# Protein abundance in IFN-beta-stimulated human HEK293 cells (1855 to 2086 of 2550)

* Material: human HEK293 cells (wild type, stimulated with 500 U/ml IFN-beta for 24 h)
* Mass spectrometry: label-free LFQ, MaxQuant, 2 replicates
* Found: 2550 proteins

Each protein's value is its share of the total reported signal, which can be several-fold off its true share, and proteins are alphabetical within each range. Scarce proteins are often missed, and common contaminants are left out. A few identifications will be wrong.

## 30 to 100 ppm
* AAGAB (Alpha- and gamma-adaptin-binding protein p34)
* AAMP (Angio-associated migratory cell protein)
* ABRAXAS2 (BRISC complex subunit Abraxas 2)
* ACSL4 (Long-chain-fatty-acid--CoA ligase 4)
* ADISSP (Adipose-secreted signaling protein)
* AGFG1 (Arf-GAP domain and FG repeat-containing protein 1)
* AKAP8L (A-kinase anchor protein 8-like)
* ALCAM (CD166 antigen)
* ALDH4A1 (Delta-1-pyrroline-5-carboxylate dehydrogenase, mitochondrial)
* ALDH6A1 (Methylmalonate-semialdehyde/malonate-semialdehyde dehydrogenase [acylating], mitochondrial)
* ANKRD28 (Serine/threonine-protein phosphatase 6 regulatory ankyrin repeat subunit A)
* AP2M1 (AP-2 complex subunit mu)
* ARF6 (ADP-ribosylation factor 6)
* ARL1 (ADP-ribosylation factor-like protein 1)
* ARL2 (ADP-ribosylation factor-like protein 2)
* ARMC6 (Armadillo repeat-containing protein 6)
* ASPH (Aspartyl/asparaginyl beta-hydroxylase)
* ASPSCR1 (Tether containing UBX domain for GLUT4)
* ATP6AP1 (V-type proton ATPase subunit S1)
* ATXN2 (Ataxin-2)
* AURKB (Aurora kinase B)
* BID (BH3-interacting domain death agonist)
* BPNT2 (Golgi-resident adenosine 3',5'-bisphosphate 3'-phosphatase)
* BRI3BP (BRI3-binding protein)
* BTAF1 (TATA-binding protein-associated factor 172)
* CA2 (Carbonic anhydrase 2)
* CAMK2D (Calcium/calmodulin-dependent protein kinase type II subunit delta)
* CAP2 (Adenylyl cyclase-associated protein 2)
* CASP7 (Caspase-7)
* CAT (Catalase)
* CDC27 (Cell division cycle protein 27 homolog)
* CDK5RAP3 (CDK5 regulatory subunit-associated protein 3)
* CDKAL1 (Threonylcarbamoyladenosine tRNA methylthiotransferase)
* CHAF1A (Chromatin assembly factor 1 subunit A)
* CHMP4B (Charged multivesicular body protein 4b)
* CLPTM1L (Lipid scramblase CLPTM1L)
* CLUH (Clustered mitochondria protein homolog)
* CMAS (N-acylneuraminate cytidylyltransferase)
* CNOT1 (CCR4-NOT transcription complex subunit 1)
* COG3 (Conserved oligomeric Golgi complex subunit 3)
* COPS7A (COP9 signalosome complex subunit 7a)
* CORO1B (Coronin-1B)
* CPSF2 (Cleavage and polyadenylation specificity factor subunit 2)
* CRYZ (Quinone oxidoreductase)
* CSRP1 (Cysteine and glycine-rich protein 1)
* CTNNAL1 (Alpha-catulin)
* CTNNBL1 (Beta-catenin-like protein 1)
* CXADR (Coxsackievirus and adenovirus receptor)
* DDX24 (ATP-dependent RNA helicase DDX24)
* DDX39A (ATP-dependent RNA helicase DDX39A)
* DDX50 (ATP-dependent RNA helicase DDX50)
* DHX36 (ATP-dependent DNA/RNA helicase DHX36)
* DLGAP5 (Disks large-associated protein 5)
* DNAJC11 (DnaJ homolog subfamily C member 11)
* DNMT3A (DNA (cytosine-5)-methyltransferase 3A)
* EGLN1 (Egl nine homolog 1)
* EIF2D (Eukaryotic translation initiation factor 2D)
* ELP1 (Elongator complex protein 1)
* EMC2 (ER membrane protein complex subunit 2)
* EMC7 (Endoplasmic reticulum membrane protein complex subunit 7)
* EPS15 (Epidermal growth factor receptor substrate 15)
* ERGIC1 (Endoplasmic reticulum-Golgi intermediate compartment protein 1)
* ERMP1 (Endoplasmic reticulum metallopeptidase 1)
* EXOC2 (Exocyst complex component 2)
* EXOC3 (Exocyst complex component 3)
* EXOSC3 (Exosome complex component RRP40)
* EXOSC4 (Exosome complex component RRP41)
* EXOSC6 (Exosome complex component MTR3)
* FAF2 (FAS-associated factor 2)
* FANCD2 (Fanconi anemia group D2 protein)
* FAR1 (Fatty acyl-CoA reductase 1)
* FASTKD2 (FAST kinase domain-containing protein 2, mitochondrial)
* FIS1 (Mitochondrial fission 1 protein)
* GALE (UDP-glucose 4-epimerase)
* GALM (Galactose mutarotase)
* GBF1 (Golgi-specific brefeldin A-resistance guanine nucleotide exchange factor 1)
* GCLM (Glutamate--cysteine ligase regulatory subunit)
* GEMIN4 (Gem-associated protein 4)
* GIGYF2 (GRB10-interacting GYF protein 2)
* GIT1 (ARF GTPase-activating protein GIT1)
* GLB1 (Beta-galactosidase)
* GLG1 (Golgi apparatus protein 1)
* GMDS (GDP-mannose 4,6 dehydratase)
* GNA11/GNA14 (Guanine nucleotide-binding protein subunit alpha-11)
* GRIPAP1 (GRIP1-associated protein 1)
* GSK3B (Glycogen synthase kinase-3 beta)
* GXYLT1 (Glucoside xylosyltransferase 1)
* GYS1 (Glycogen [starch] synthase, muscle)
* HDHD5 (Haloacid dehalogenase-like hydrolase domain-containing 5)
* HNRNPLL (Heterogeneous nuclear ribonucleoprotein L-like)
* IAH1 (Isoamyl acetate-hydrolyzing esterase 1 homolog)
* IFI16 (Gamma-interferon-inducible protein 16)
* IMP3 (U3 small nucleolar ribonucleoprotein protein IMP3)
* IMPDH1 (Inosine-5'-monophosphate dehydrogenase 1)
* INF2 (Inverted formin-2)
* IPO8 (Importin-8)
* IRF2BP1 (Interferon regulatory factor 2-binding protein 1)
* IRF2BPL (Probable E3 ubiquitin-protein ligase IRF2BPL)
* ITGA5 (Integrin alpha-5)
* IVD (Isovaleryl-CoA dehydrogenase, mitochondrial)
* KDM1A (Lysine-specific histone demethylase 1A)
* KLC2 (Kinesin light chain 2)
* KPNA1 (Importin subunit alpha-5)
* LANCL1 (Glutathione S-transferase LANCL1)
* LARP4 (La-related protein 4)
* LEMD3 (Inner nuclear membrane protein Man1)
* LIG1 (DNA ligase 1)
* LLGL1 (Lethal(2) giant larvae protein homolog 1)
* LMF2 (Lipase maturation factor 2)
* LRRC57 (Leucine-rich repeat-containing protein 57)
* LTV1 (Protein LTV1 homolog)
* MDN1 (Midasin)
* MECP2 (Methyl-CpG-binding protein 2)
* METTL13 (eEF1A lysine and N-terminal methyltransferase)
* MINPP1 (Multiple inositol polyphosphate phosphatase 1)
* MLEC (Malectin)
* MLLT11 (Protein AF1q)
* MNAT1 (CDK-activating kinase assembly factor MAT1)
* MORF4L1 (Mortality factor 4-like protein 1)
* MRI1 (Methylthioribose-1-phosphate isomerase)
* MRPL19 (Large ribosomal subunit protein bL19m)
* MRPL37 (Large ribosomal subunit protein mL37)
* MRPL39 (Large ribosomal subunit protein mL39)
* MRPS9 (Small ribosomal subunit protein uS9m)
* NAA10 (N-alpha-acetyltransferase 10)
* NAA25 (N-alpha-acetyltransferase 25, NatB auxiliary subunit)
* NAT10 (RNA cytidine acetyltransferase)
* NDUFA12 (NADH dehydrogenase [ubiquinone] 1 alpha subcomplex subunit 12)
* NDUFB10 (NADH dehydrogenase [ubiquinone] 1 beta subcomplex subunit 10)
* NDUFS7 (NADH dehydrogenase [ubiquinone] iron-sulfur protein 7, mitochondrial)
* NEK9 (Serine/threonine-protein kinase Nek9)
* NGDN (Neuroguidin)
* NME3 (Nucleoside diphosphate kinase 3)
* NOL7 (U3 small nucleolar RNA-associated protein NOL7)
* NOL9 (Polynucleotide 5'-hydroxyl-kinase NOL9)
* NOP53 (Ribosome biogenesis protein NOP53)
* NT5C (5'(3')-deoxyribonucleotidase, cytosolic type)
* NUCB1 (Nucleobindin-1)
* NUP58 (Nucleoporin p58/p45)
* NUP88 (Nuclear pore complex protein Nup88)
* NVL (Nuclear valosin-containing protein-like)
* OGA (Protein O-GlcNAcase)
* ORC3 (Origin recognition complex subunit 3)
* ORC5 (Origin recognition complex subunit 5)
* OSBPL8 (Oxysterol-binding protein-related protein 8)
* P4HA2 (Prolyl 4-hydroxylase subunit alpha-2)
* PALS2 (Protein PALS2)
* PARVA (Alpha-parvin)
* PCM1 (Pericentriolar material 1 protein)
* PDE12 (2',5'-phosphodiesterase 12)
* PEF1 (Peflin)
* PELO (Protein pelota homolog)
* PEX14 (Peroxisomal membrane protein PEX14)
* PLOD1 (Procollagen-lysine,2-oxoglutarate 5-dioxygenase 1)
* PLRG1 (Pleiotropic regulator 1)
* POLR1A (DNA-directed RNA polymerase I subunit RPA1)
* POLR2E (DNA-directed RNA polymerases I, II, and III subunit RPABC1)
* POLRMT (DNA-directed RNA polymerase, mitochondrial)
* PPIE (Peptidyl-prolyl cis-trans isomerase E)
* PPP1R14C (Protein phosphatase 1 regulatory subunit 14C)
* PPP2R5E (Serine/threonine-protein phosphatase 2A 56 kDa regulatory subunit epsilon isoform)
* PPP4R1 (Serine/threonine-protein phosphatase 4 regulatory subunit 1)
* PPWD1 (Peptidylprolyl isomerase domain and WD repeat-containing protein 1)
* PRIM1 (DNA primase small subunit)
* PRKAR2A (cAMP-dependent protein kinase type II-alpha regulatory subunit)
* PRKRA (Interferon-inducible double-stranded RNA-dependent protein kinase activator A)
* PSMB7 (Proteasome subunit beta type-7)
* PSME4 (Proteasome activator complex subunit 4)
* PSMG2 (Proteasome assembly chaperone 2)
* QNG1 (Queuosine 5'-phosphate N-glycosylase/hydrolase)
* QSOX2 (Sulfhydryl oxidase 2)
* RAB3GAP1 (Rab3 GTPase-activating protein catalytic subunit)
* RAB3GAP2 (Rab3 GTPase-activating protein non-catalytic subunit)
* RAI14 (Ankycorbin)
* RAP1GDS1 (Rap1 GTPase-GDP dissociation stimulator 1)
* RBM12B (RNA-binding protein 12B)
* RBM26 (RNA-binding protein 26)
* RCL1 (RNA 3'-terminal phosphate cyclase-like protein)
* RFC1 (Replication factor C subunit 1)
* RFC3 (Replication factor C subunit 3)
* RNASEH2B (Ribonuclease H2 subunit B)
* RNF20 (E3 ubiquitin-protein ligase BRE1A)
* RNF40 (E3 ubiquitin-protein ligase BRE1B)
* ROCK2 (Rho-associated protein kinase 2)
* RPP30 (Ribonuclease P protein subunit p30)
* RRS1 (Ribosome biogenesis regulatory protein homolog)
* RSF1 (Remodeling and spacing factor 1)
* RSU1 (Ras suppressor protein 1)
* RTF2 (Replication termination factor 2)
* SAFB2 (Scaffold attachment factor B2)
* SCYL2 (SCY1-like protein 2)
* SEC16A (Protein transport protein Sec16A)
* SEPTIN10 (Septin-10)
* SEPTIN8 (Septin-8)
* SGPL1 (Sphingosine-1-phosphate lyase 1)
* SLC38A2 (Sodium-coupled neutral amino acid symporter 2)
* SLC3A2 (Amino acid transporter heavy chain SLC3A2)
* SLFN11 (Schlafen family member 11)
* SNX17 (Sorting nexin-17)
* SNX5 (Sorting nexin-5)
* SPAG7 (Sperm-associated antigen 7)
* SPART (Spartin)
* SREK1 (Splicing regulatory glutamine/lysine-rich protein 1)
* SSU72 (RNA polymerase II subunit A C-terminal domain phosphatase SSU72)
* STAG2 (Cohesin subunit SA-2)
* STRN4 (Striatin-4)
* SYNE2 (Nesprin-2)
* TBC1D9B (TBC1 domain family member 9B)
* TCEA1 (Transcription elongation factor A protein 1)
* TDRKH (Tudor and KH domain-containing protein)
* TEX10 (Testis-expressed protein 10)
* TMEM214 (Transmembrane protein 214)
* TOM1 (Target of Myb1 membrane trafficking protein)
* TP53BP1 (TP53-binding protein 1)
* TRAPPC5 (Trafficking protein particle complex subunit 5)
* TRMT10C (tRNA methyltransferase 10 homolog C)
* TUBGCP2 (Gamma-tubulin complex component 2)
* UAP1 (UDP-N-acetylhexosamine pyrophosphorylase)
* UBXN7 (UBX domain-containing protein 7)
* UGDH (UDP-glucose 6-dehydrogenase)
* UTP15 (U3 small nucleolar RNA-associated protein 15 homolog)
* VAMP3/VAMP2 (Vesicle-associated membrane protein 3)
* VPS45 (Vacuolar protein sorting-associated protein 45)
* VPS53 (Vacuolar protein sorting-associated protein 53 homolog)
* WASF2 (Actin-binding protein WASF2)
* WDHD1 (WD repeat and HMG-box DNA-binding protein 1)
* WDR36 (WD repeat-containing protein 36)
* YIPF5 (Protein YIPF5)
* ZC3H18 (Zinc finger CCCH domain-containing protein 18)
* ZC3H4 (Zinc finger CCCH domain-containing protein 4)
* ZNF503/ZNF703 (Zinc finger protein 503)
* ZPR1 (Zinc finger protein ZPR1)